== I79_018470 ER membrane protein complex subunit 10, Cricetulus griseus ==

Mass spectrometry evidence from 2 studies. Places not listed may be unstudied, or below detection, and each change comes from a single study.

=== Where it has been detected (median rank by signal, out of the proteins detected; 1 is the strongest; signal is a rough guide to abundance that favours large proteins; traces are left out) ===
  CHO-K1GS cells: #3000 of 4700 (1 study)
  CHO-K1 cells: #3300 of 5500 (1 study)

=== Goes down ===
  stationary phase (168 h) vs exponential growth phase (96 h), in non-antibody-producing CHO-K1GS cells grown in shake-flask culture: 1.5x (n=4)